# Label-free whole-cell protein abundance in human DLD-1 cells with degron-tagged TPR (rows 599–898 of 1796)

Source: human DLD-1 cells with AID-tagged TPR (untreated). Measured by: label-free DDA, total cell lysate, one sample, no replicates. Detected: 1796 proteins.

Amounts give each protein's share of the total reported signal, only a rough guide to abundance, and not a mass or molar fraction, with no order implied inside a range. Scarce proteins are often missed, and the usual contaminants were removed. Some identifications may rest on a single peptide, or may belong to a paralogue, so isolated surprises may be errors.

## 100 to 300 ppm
ABCD3; ACAA1; ACADVL; ACTN1; ACTR1A; ADD3; ADRM1; AFG3L2; AIMP2; AP1B1; AP1G1; AP2A1; AP2A2; AP2M1; ARF4; ARPC4; ARPC5; ASPH; ATP13A1.
ATP5F1D; ATXN2L; BAG2; BAG6; BCCIP; BOP1; CAPZA2; CBX1; CCAR1; CCDC47; CD2AP; CD59; CDK1; CFL2; CGN; CHCHD3; CHD4; CHERP; CHTOP.
CIRBP; CKAP5; CLPX; CNN3; CNP; COLGALT1; COPB2; COPG1; COPG2; CSRP1; CSTF2; CUL3; CYB5R3; DBNL; DCTN1; DDX39A; DDX42; DDX6; DECR1.
DHCR7; DIAPH1; DIS3; DNAJA2; DNAJC9; DNM1L; DNM2; DPY30; DRG1; DYNC1LI1; EDC4; EDF1; EEA1; EIF2S3; EIF3G; EIF4E; ELAC2; EMC1; EMD.
EMG1; F11R; FAM98B; FEN1; FHL2; FLII; G3BP2; GEMIN5; GGH; GIPC1; GNAI3; GRWD1; HARS1; HEXB; HNRNPH2; HNRNPR; HNRNPUL1; HSDL2; HSPA14.
HTATSF1; ILK; ILKAP; IQGAP1; ISOC1; ITGA6; JPT2; KLC1; KPNA3; KTN1; LAD1; LARS1; LBR; LGALS3BP; LIG1; LMAN2; LMO7; LRRC47; LRRFIP1.
MCCC2; METAP2; MOGS; MRTO4; MTHFD1L; MVP; MYH10; MYH14; NCAPH; NCBP1; NDUFV1; NEDD8; NMT1; NOC2L; NPM3; NUP155; NUP205; NUP210; NUP93.
OGDH; PABPC4; PAK2; PAPSS2; PDCD11; PDHB; PFDN2; PFKL; PFKM; PFKP; PLS1; PNN; POF1B; POLR1C; POLR2B; PPIH; PPM1G; PPP1CA; PRKAR1A.
PRKAR2A; PRKRA; PRPF40A; PRPF6; PRPS2; PYCR2; RAB10; RAB2A; RAD50; RALY; RANBP2; RBM25; RBM3; RBM8A; RBMX; RDX; RECQL; RFC2; RFC4.
RNPS1; ROCK2; RPA2; RPA3; RPL22L1; RPL35A; RPL37A; RPS26; RPS27; RTRAF; SAFB; SAP18; SART3; SCRIB; SEC16A; SEC23A; SEC24C; SEC61B; SERBP1.
SF3A2; SGPL1; SHMT1; SHTN1; SLC16A1; SLC1A5; SLC25A6; SLC7A5; SMARCA5; SMCHD1; SMU1; SNRNP40; SNRPA1; SNRPC; SNRPD1; SON; SQSTM1; SRP72; SRPRA.
SRSF10; SRSF11; SRSF2; SRSF5; SSR4; STRN3; STT3A; STUB1; SUPT5H; SUPT6H; TACSTD2; TBL1XR1; TBL3; THOC2; TOP2A; TRA2A; TRMT112; TUBB3; TWF1.
TWF2; U2AF2; U2SURP; UBR4; UCHL5; USP10; VAPB; VASP; WDR12; WDR77; ZC3HAV1; ZFR; ZNF326; ZYX.

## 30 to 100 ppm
ALDH16A1; ANP32E; ARID1A; ARPC5L; BAG3; CD55; CPSF2; CRYBG2; CSNK1A1; CTNNBL1; DDX18; DLAT; DNAJA3; DNAJB11; DYNC1LI2; DYNLL1; EVPL; GNL3; H1-3; HDAC1; HNRNPLL; IGF2BP2; KPNA1; KPNA4; KPNA6.
MAGT1; MTHFD2; MYO1D; NDUFS6; NOP2; NUP88; PABPN1; PACSIN2; PAFAH1B1; PCNP; PODXL; POLR2A; PPP1CC; PQBP1; PRPF4; PSIP1; PTBP3; PTPRK; PXN; PYCR3; RBM22; RFC3; RHOG; SLC25A13; SMARCC1.
SNRPB2; SNW1; STT3B; TOR1AIP1; TRMT6; UBAP2L; UBTF; WDR5.